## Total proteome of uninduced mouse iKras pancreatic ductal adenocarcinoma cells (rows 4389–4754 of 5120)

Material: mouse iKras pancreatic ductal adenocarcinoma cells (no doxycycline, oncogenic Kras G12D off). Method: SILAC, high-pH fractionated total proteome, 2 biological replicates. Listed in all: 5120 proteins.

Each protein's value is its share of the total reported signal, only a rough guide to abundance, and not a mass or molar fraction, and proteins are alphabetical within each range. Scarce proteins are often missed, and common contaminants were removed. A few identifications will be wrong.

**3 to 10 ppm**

| Gene | Protein name |
| --- | --- |
| Adam9 | Disintegrin and metalloproteinase domain-containing protein 9 |
| Arhgap21 | Rho GTPase-activating protein 21 |
| Ccn2 | CCN family member 2 |
| Chchd6 | MICOS complex subunit Mic25 |
| Cnot3 | CCR4-NOT transcription complex subunit 3 |
| Dtnbp1 | Dysbindin |
| Ggps1 | Geranylgeranyl pyrophosphate synthase |
| Itga1 | Integrin alpha-1 |
| Mcub | Calcium uniporter regulatory subunit MCUb, mitochondrial |
| Mospd2 | Motile sperm domain-containing protein 2 |
| Ppp1r10 | Serine/threonine-protein phosphatase 1 regulatory subunit 10 |
| Ss18 | Protein SSXT |
| Usb1 | U6 snRNA phosphodiesterase 1 |
| Wdr53 | WD repeat-containing protein 53 |

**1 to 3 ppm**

| Gene name | Name |
| --- | --- |
| Abhd4 | (Lyso)-N-acylphosphatidylethanolamine lipase |
| Abl2 | Tyrosine-protein kinase ABL2 |
| Abt1 | Activator of basal transcription 1 |
| Acap1 | Arf-GAP with coiled-coil, ANK repeat and PH domain-containing protein 1 |
| Acox2 | Peroxisomal acyl-coenzyme A oxidase 2 |
| Actr5 | Actin-related protein 5 |
| Adck5 | Uncharacterized aarF domain-containing protein kinase 5 |
| Agk | Acylglycerol kinase, mitochondrial |
| Aifm2 | Ferroptosis suppressor protein 1 |
| Ak5 | Adenylate kinase isoenzyme 5 |
| Akap1 | A-kinase anchor protein 1, mitochondrial |
| Alkbh8 | tRNA (carboxymethyluridine(34)-5-O)-methyltransferase ALKBH8 |
| Ankrd11 | Ankyrin repeat domain-containing protein 11 |
| Ankrd54 | Ankyrin repeat domain-containing protein 54 |
| Ap5z1 | AP-5 complex subunit zeta-1 |
| Apba3 | Amyloid-beta A4 precursor protein-binding family A member 3 |
| Apmap | Adipocyte plasma membrane-associated protein |
| Arhgap22 | Rho GTPase-activating protein 22 |
| Arhgef11 | Rho guanine nucleotide exchange factor 11 |
| Arhgef17 | Rho guanine nucleotide exchange factor 17 |
| Arl2bp | ADP-ribosylation factor-like protein 2-binding protein |
| Arl6ip4 | ADP-ribosylation factor-like protein 6-interacting protein 4 |
| Arnt | Aryl hydrocarbon receptor nuclear translocator |
| Ate1 | Arginyl-tRNA--protein transferase 1 |
| Atf2 | Cyclic AMP-dependent transcription factor ATF-2 |
| Atp11a | Phospholipid-transporting ATPase IH |
| Atp11c | Phospholipid-transporting ATPase 11C |
| Atr | Serine/threonine-protein kinase ATR |
| Avl9 | Late secretory pathway protein AVL9 homolog |
| Bad | Bcl2-associated agonist of cell death |
| Baz1a | Bromodomain adjacent to zinc finger domain protein 1A |
| Baz1b | Tyrosine-protein kinase BAZ1B |
| Bcat1 | Branched-chain-amino-acid aminotransferase, cytosolic |
| Bcl10 | B-cell lymphoma/leukemia 10 |
| Bmp2k | BMP-2-inducible protein kinase |
| Bola3 | BolA-like protein 3 |
| Brms1l | Breast cancer metastasis-suppressor 1-like protein |
| Camsap2 | Calmodulin-regulated spectrin-associated protein 2 |
| Card6 | Caspase recruitment domain family, member 6 |
| Cars2 | Probable cysteine--tRNA ligase, mitochondrial |
| Cbr3 | Carbonyl reductase [NADPH] 3 |
| Ccdc12 | Coiled-coil domain-containing protein 12 |
| Ccdc134 | Coiled-coil domain-containing protein 134 |
| Ccdc186 | Coiled-coil domain-containing protein 186 |
| Ccdc9 | Coiled-coil domain-containing protein 9 |
| Ccm2 | Cerebral cavernous malformations protein 2 homolog |
| Ccndbp1 | Cyclin-D1-binding protein 1 |
| Cd276 | CD276 antigen |
| Cdc42bpg | Serine/threonine-protein kinase MRCK gamma |
| Cebpb | CCAAT/enhancer-binding protein beta |
| Celsr1 | Cadherin EGF LAG seven-pass G-type receptor 1 |
| Cep131 | Centrosomal protein of 131 kDa |
| Cep170b | Centrosomal protein of 170 kDa protein B |
| Cep192 | Centrosomal protein 192 |
| Cep43 | Centrosomal protein 43 |
| Cetn3 | Centrin-3 |
| Cfap418 | Cilia- and flagella-associated protein 418 |
| Chd1l | Chromodomain-helicase-DNA-binding protein 1-like |
| Chmp7 | Charged multivesicular body protein 7 |
| Chpf | Chondroitin sulfate synthase 2 |
| Chsy3 | Chondroitin sulfate synthase 3 |
| Chtf18 | Chromosome transmission fidelity protein 18 homolog |
| Cic | Protein capicua homolog |
| Clic5 | Chloride intracellular channel protein 5 |
| Clptm1 | Putative lipid scramblase CLPTM1 |
| Cnot8 | CCR4-NOT transcription complex subunit 8 |
| Crbn | Protein cereblon |
| Ctbs | Di-N-acetylchitobiase |
| Cul7 | Cullin-7 |
| Cyp2s1 | Cytochrome P450 2S1 |
| Cyth2 | Cytohesin-2 |
| Dbr1 | Lariat debranching enzyme |
| Ddhd1 | Phospholipase DDHD1 |
| Dgcr8 | Microprocessor complex subunit DGCR8 |
| Dip2a | Disco-interacting protein 2 homolog A |
| Dis3l2 | DIS3-like exonuclease 2 |
| Dlg3 | Disks large homolog 3 |
| Dlg5 | Disks large homolog 5 |
| Dlgap5 | Disks large-associated protein 5 |
| Dnaaf9 | Dynein axonemal assembly factor 9 |
| Dnah2 | Dynein axonemal heavy chain 2 |
| Dnah5 | Dynein axonemal heavy chain 5 |
| Dnajc19 | Mitochondrial import inner membrane translocase subunit TIM14 |
| Dnttip1 | Deoxynucleotidyltransferase terminal-interacting protein 1 |
| Dph2 | 2-(3-amino-3-carboxypropyl)histidine synthase subunit 2 |
| Dtd1 | D-aminoacyl-tRNA deacylase 1 |
| Dtna | Dystrobrevin alpha |
| Dusp6 | Dual specificity protein phosphatase 6 |
| Ears2 | Nondiscriminating glutamyl-tRNA synthetase EARS2, mitochondrial |
| Ecsit | Evolutionarily conserved signaling intermediate in Toll pathway, mitochondrial |
| Edem3 | ER degradation-enhancing alpha-mannosidase-like protein 3 |
| Eed | Polycomb protein EED |
| Egfr | Epidermal growth factor receptor |
| Elmo2 | Engulfment and cell motility protein 2 |
| Eloa | Elongin-A |
| Emc3 | ER membrane protein complex subunit 3 |
| Eogt | EGF domain-specific O-linked N-acetylglucosamine transferase |
| Epb41l3 | Band 4.1-like protein 3 |
| Ephx1 | Epoxide hydrolase 1 |
| Ess2 | Splicing factor ESS-2 homolog |
| Evl | Ena/VASP-like protein |
| Evpl | Envoplakin |
| Fam117b | Protein FAM117B |
| Fam118a | Protein FAM118A |
| Fam32a | Protein FAM32A |
| Fancg | Fanconi anemia group G protein homolog |
| Fanci | Fanconi anemia group I protein homolog |
| Fbh1 | F-box DNA helicase 1 |
| Fbxl15 | F-box/LRR-repeat protein 15 |
| Fbxo30 | F-box only protein 30 |
| Fdx1 | Adrenodoxin, mitochondrial |
| Fhip2b | FHF complex subunit HOOK-interacting protein 2B |
| Fig4 | Polyphosphoinositide phosphatase |
| Fnbp1 | Formin-binding protein 1 |
| Fnbp4 | Formin-binding protein 4 |
| Fndc3b | Fibronectin type III domain-containing protein 3B |
| Foxo1 | Forkhead box protein O1 |
| Fyttd1 | UAP56-interacting factor |
| Gabarap/Gabarapl1 | Gamma-aminobutyric acid receptor-associated protein |
| Galnt1 | Polypeptide N-acetylgalactosaminyltransferase 1 |
| Gatb | Glutamyl-tRNA(Gln) amidotransferase subunit B, mitochondrial |
| Ggct | Gamma-glutamylcyclotransferase |
| Gmip | GEM-interacting protein |
| Gng5 | Guanine nucleotide-binding protein G(I)/G(S)/G(O) subunit gamma-5 |
| Gon7 | EKC/KEOPS complex subunit GON7 |
| Gorab | RAB6-interacting golgin |
| Gosr1 | Golgi SNAP receptor complex member 1 |
| Gpx1 | Glutathione peroxidase 1 |
| Gxylt1 | Glucoside xylosyltransferase 1 |
| Haus6 | HAUS augmin-like complex, subunit 6 |
| Helz | Probable helicase with zinc finger domain |
| Hmcn1 | Hemicentin-1 |
| Hmox2 | Heme oxygenase 2 |
| Hycc1 | Hyccin |
| Ica1 | Islet cell autoantigen 1 |
| Ifih1 | Interferon-induced helicase C domain-containing protein 1 |
| Ifrd2 | Interferon-related developmental regulator 2 |
| Ift27 | Intraflagellar transport protein 27 homolog |
| Ift57 | Intraflagellar transport protein 57 homolog |
| Isg20l2 | Interferon-stimulated 20 kDa exonuclease-like 2 |
| Jmjd6 | Bifunctional arginine demethylase and lysyl-hydroxylase JMJD6 |
| Jmy | Junction-mediating and -regulatory protein |
| Kalrn | Kalirin |
| Kat5 | Histone acetyltransferase KAT5 |
| Kbtbd4 | Kelch repeat and BTB domain-containing protein 4 |
| Kdm4a | Lysine-specific demethylase 4A |
| Keap1 | Kelch-like ECH-associated protein 1 |
| Khnyn | Protein KHNYN |
| Kiaa0232 | Uncharacterized protein KIAA0232 |
| Kiaa2013 | Uncharacterized protein KIAA2013 |
| Kif21a | Kinesin-like protein KIF21A |
| Klhl9 | Kelch-like protein 9 |
| Knstrn | Small kinetochore-associated protein |
| Kptn | KICSTOR complex protein kaptin |
| Kyat3 | Kynurenine--oxoglutarate transaminase 3 |
| Lims2 | LIM and senescent cell antigen-like-containing domain protein 2 |
| Lipe | Hormone-sensitive lipase |
| Lmcd1 | LIM and cysteine-rich domains protein 1 |
| Lrrc14 | Leucine-rich repeat-containing protein 14 |
| Lrrc8c | Volume-regulated anion channel subunit LRRC8C |
| Lrrtm3 | Leucine-rich repeat transmembrane neuronal protein 3 |
| Madd | MAP kinase-activating death domain protein |
| Maip1 | m-AAA protease-interacting protein 1, mitochondrial |
| Map2k7 | Dual specificity mitogen-activated protein kinase kinase 7 |
| Map3k5 | Mitogen-activated protein kinase kinase kinase 5 |
| Mapk11 | Mitogen-activated protein kinase 11 |
| Mcm3ap | Germinal-center associated nuclear protein |
| Med16 | Mediator of RNA polymerase II transcription subunit 16 |
| Mefv | Pyrin |
| Mepce | 7SK snRNA methylphosphate capping enzyme |
| Mib1 | E3 ubiquitin-protein ligase MIB1 |
| Mical3 | [F-actin]-monooxygenase MICAL3 |
| Micall1 | MICAL-like protein 1 |
| Mipep | Mitochondrial intermediate peptidase |
| Mlh1 | DNA mismatch repair protein Mlh1 |
| Mnd1 | Meiotic nuclear division protein 1 homolog |
| Mocs3 | Adenylyltransferase and sulfurtransferase MOCS3 |
| Morc2a | ATPase MORC2A |
| Mrpl30 | Large ribosomal subunit protein uL30m |
| Mrps18a | Large ribosomal subunit protein mL66 |
| Mtcl2 | Microtubule cross-linking factor 2 |
| Mtif2 | Translation initiation factor IF-2, mitochondrial |
| Mtm1 | Myotubularin |
| Mtmr9 | Myotubularin-related protein 9 |
| Mtr | Methionine synthase |
| Myo15b |  |
| Myo16 | Unconventional myosin-XVI |
| Myo9a | Unconventional myosin-IXa |
| Naa30 | N-alpha-acetyltransferase 30 |
| Naa35 | N-alpha-acetyltransferase 35, NatC auxiliary subunit |
| Nacc1 | Nucleus accumbens-associated protein 1 |
| Ndufb11 | NADH dehydrogenase [ubiquinone] 1 beta subcomplex subunit 11, mitochondrial |
| Ndufc2 | NADH dehydrogenase [ubiquinone] 1 subunit C2 |
| Nebl | LIM zinc-binding domain-containing Nebulette |
| Nepro | Nucleolus and neural progenitor protein |
| Nfib | Nuclear factor 1 B-type |
| Nfkbie | NF-kappa-B inhibitor epsilon |
| Nme7 | Nucleoside diphosphate kinase homolog 7 |
| Nol4/Nol4l | Nucleolar protein 4 |
| Nr2f2/Nr2f1 | COUP transcription factor 2 |
| Nr3c1 | Glucocorticoid receptor |
| Nrf1 | Nuclear respiratory factor 1 |
| Nrp2 | Neuropilin-2 |
| Nsmce4a | Non-structural maintenance of chromosomes element 4 |
| Nsun4 | 5-cytosine rRNA methyltransferase NSUN4 |
| Ogdhl | 2-oxoglutarate dehydrogenase-like, mitochondrial |
| Pabpc1l | Polyadenylate-binding protein 1-like |
| Parp2 | Poly [ADP-ribose] polymerase 2 |
| Paxip1 | PAX-interacting protein 1 |
| Pbxip1 | Pre-B-cell leukemia transcription factor-interacting protein 1 |
| Pdlim4 | PDZ and LIM domain protein 4 |
| Pgghg | Protein-glucosylgalactosylhydroxylysine glucosidase |
| Phf10 | PHD finger protein 10 |
| Phf3 | PHD finger protein 3 |
| Phka1 | Phosphorylase b kinase regulatory subunit alpha, skeletal muscle isoform |
| Pi4k2b | Phosphatidylinositol 4-kinase type 2-beta |
| Pi4kb | Phosphatidylinositol 4-kinase beta |
| Pip4k2a | Phosphatidylinositol 5-phosphate 4-kinase type-2 alpha |
| Plcd1 | 1-phosphatidylinositol 4,5-bisphosphate phosphodiesterase delta-1 |
| Plk1 | Serine/threonine-protein kinase PLK1 |
| Plscr2 | Phospholipid scramblase 2 |
| Pnpla8 | Calcium-independent phospholipase A2-gamma |
| Polr3b | DNA-directed RNA polymerase III subunit RPC2 |
| Pou2f1 | POU domain, class 2, transcription factor 1 |
| Ppef2 | Serine/threonine-protein phosphatase with EF-hands 2 |
| Ppp2r2d | Serine/threonine-protein phosphatase 2A 55 kDa regulatory subunit B delta isoform |
| Ppt1 | Palmitoyl-protein thioesterase 1 |
| Prim1 | DNA primase small subunit |
| Prpf39 | Pre-mRNA-processing factor 39 |
| Psen1 | Presenilin-1 |
| Ptpmt1 | Phosphatidylglycerophosphatase and protein-tyrosine phosphatase 1 |
| Ptprs | Receptor-type tyrosine-protein phosphatase S |
| Pvr | Poliovirus receptor |
| Pygo2 | Pygopus 2 |
| Q922M7 | Ashwin |
| Q9CRC3 | UPF0235 protein C15orf40 homolog |
| Qrsl1 | Glutamyl-tRNA(Gln) amidotransferase subunit A, mitochondrial |
| Qtrt1 | Queuine tRNA-ribosyltransferase catalytic subunit 1 |
| R3hdm2 | R3H domain-containing protein 2 |
| Rab4a | Ras-related protein Rab-4A |
| Rab8b | Ras-related protein Rab-8B |
| Rabggtb | Geranylgeranyl transferase type-2 subunit beta |
| Rassf7 | Ras association domain-containing protein 7 |
| Rb1cc1 | RB1-inducible coiled-coil protein 1 |
| Rbl1 | Retinoblastoma-like protein 1 |
| Rcbtb2 | RCC1 and BTB domain-containing protein 2 |
| Rdh11 | Retinol dehydrogenase 11 |
| Rere | Arginine-glutamic acid dipeptide repeats protein |
| Rex1bd | Required for excision 1-B domain-containing protein |
| Rgl3 | Ral guanine nucleotide dissociation stimulator-like 3 |
| Rhot2 | Mitochondrial Rho GTPase 2 |
| Rif1 | Telomere-associated protein RIF1 |
| Rilpl2 | RILP-like protein 2 |
| Riok1 | Serine/threonine-protein kinase RIO1 |
| Rmdn2 | Regulator of microtubule dynamics protein 2 |
| Rnaseh2a | Ribonuclease H2 subunit A |
| Rnf6 | E3 ubiquitin-protein ligase RNF6 |
| Rpf1 | Ribosome production factor 1 |
| Rps19bp1 | Active regulator of SIRT1 |
| Rps6ka5 | Ribosomal protein S6 kinase alpha-5 |
| Rps6kb1 | Ribosomal protein S6 kinase beta-1 |
| Rps6kb2 | Ribosomal protein S6 kinase beta-2 |
| Rps6kc1 | Ribosomal protein S6 kinase delta-1 |
| Rrp15 | RRP15-like protein |
| Rrp8 | Ribosomal RNA-processing protein 8 |
| Rsbn1 | Lysine-specific demethylase 9 |
| Rsrc2 | Arginine/serine-rich coiled-coil protein 2 |
| Rufy2 | RUN and FYVE domain-containing protein 2 |
| Ryr3 | Ryanodine receptor 3 |
| Sap130 | Histone deacetylase complex subunit SAP130 |
| Sash1 | SAM and SH3 domain-containing protein 1 |
| Scai | Protein SCAI |
| Scaper | S phase cyclin A-associated protein in the ER |
| Scyl3 | Protein-associating with the carboxyl-terminal domain of ezrin |
| Sec61a1 | Protein transport protein Sec61 subunit alpha isoform 1 |
| Sema3e | Semaphorin-3E |
| Senp8 | Sentrin-specific protease 8 |
| Sephs2 | Selenide, water dikinase 2 |
| Septin6 | Septin-6 |
| Serpinb5 | Serpin B5 |
| Sestd1 | SEC14 domain and spectrin repeat-containing protein 1 |
| Setd1a | Histone-lysine N-methyltransferase SETD1A |
| Setd2 | Histone-lysine N-methyltransferase SETD2 |
| Sgsm3 | Small G protein signaling modulator 3 |
| Sipa1 | Signal-induced proliferation-associated protein 1 |
| Slc44a1 | Choline transporter-like protein 1 |
| Slc4a2 | Anion exchange protein 2 |
| Smap2 | Stromal membrane-associated protein 2 |
| Smcr8 | Guanine nucleotide exchange protein SMCR8 |
| Smn1 | Survival motor neuron protein |
| Smyd3 | Histone-lysine N-methyltransferase SMYD3 |
| Snip1 | Smad nuclear-interacting protein 1 |
| Snrnp27 | U4/U6.U5 small nuclear ribonucleoprotein 27 kDa protein |
| Spc24 | Kinetochore protein Spc24 |
| Spc25 | Kinetochore protein Spc25 |
| Spg11 | Spatacsin |
| Spg7 | Mitochondrial inner membrane m-AAA protease component paraplegin |
| Sppl2a | Signal peptide peptidase-like 2A |
| Ssna1 | Microtubule nucleation factor SSNA1 |
| Stard3 | StAR-related lipid transfer protein 3 |
| Stard5 | StAR-related lipid transfer protein 5 |
| Steap2 | Metalloreductase STEAP2 |
| Stk10 | Serine/threonine-protein kinase 10 |
| Stk39 | STE20/SPS1-related proline-alanine-rich protein kinase |
| Surf2 | Surfeit locus protein 2 |
| Syde1 | Rho GTPase-activating protein SYDE1 |
| Tada1 | Transcriptional adapter 1 |
| Taf9/Taf9b | Transcription initiation factor TFIID subunit 9 |
| Tango6 | Transport and Golgi organization protein 6 homolog |
| Tasor2 | Protein TASOR 2 |
| Tbc1d2 | TBC1 domain family member 2A |
| Tbc1d22a | TBC1 domain family member 22A |
| Tbc1d5 | TBC1 domain family member 5 |
| Tcf20 | Transcription factor 20 |
| Tead1 | Transcriptional enhancer factor TEF-1 |
| Terf2 | Telomeric repeat-binding factor 2 |
| Terf2ip | Telomeric repeat-binding factor 2-interacting protein 1 |
| Tfb1m | Dimethyladenosine transferase 1, mitochondrial |
| Tgfb2 | Transforming growth factor beta-2 proprotein |
| Thtpa | Thiamine-triphosphatase |
| Thumpd2 | U6 snRNA (guanine-N(2))-methyltransferase THUMPD2 |
| Thyn1 | Thymocyte nuclear protein 1 |
| Tm9sf1 | Transmembrane 9 superfamily member 1 |
| Tnfaip1 | BTB/POZ domain-containing adapter for CUL3-mediated RhoA degradation protein 2 |
| Tom1l1 | TOM1-like protein 1 |
| Tonsl | Tonsoku-like protein |
| Tpbg | Trophoblast glycoprotein |
| Trappc9 | Trafficking protein particle complex subunit 9 |
| Ttc21b | Tetratricopeptide repeat protein 21B |
| Ttc7a | Tetratricopeptide repeat protein 7A |
| Ttf2 | Transcription termination factor 2 |
| Ttk | Dual specificity protein kinase TTK |
| Ubac1 | Ubiquitin-associated domain-containing protein 1 |
| Ube4a | Ubiquitin conjugation factor E4 A |
| Unc13d | Protein unc-13 homolog D |
| Utp25 | U3 small nucleolar RNA-associated protein 25 homolog |
| Vangl1 | Vang-like protein 1 |
| Vgll4 | Transcription cofactor vestigial-like protein 4 |
| Vhl | von Hippel-Lindau disease tumor suppressor |
| Vps37c | Vacuolar protein sorting-associated protein 37C |
| Vps8 | Vacuolar protein sorting-associated protein 8 homolog |
| Vti1a | Vesicle transport through interaction with t-SNAREs homolog 1A |
| Wdr73 | Integrator complex assembly factor WDR73 |
| Wwc1 | Protein KIBRA |
| Xiap | E3 ubiquitin-protein ligase XIAP |
| Zftraf1 | Zinc finger TRAF-type-containing protein 1 |
| Zgpat | Zinc finger CCCH-type with G patch domain-containing protein |
| Zmat2 | Zinc finger matrin-type protein 2 |
| Zmym4 | Zinc finger MYM-type protein 4 |
| Znf277 | Zinc finger protein 277 |
| Znf281 | Zinc finger protein 281 |
| Znf687 | Zinc finger protein 687 |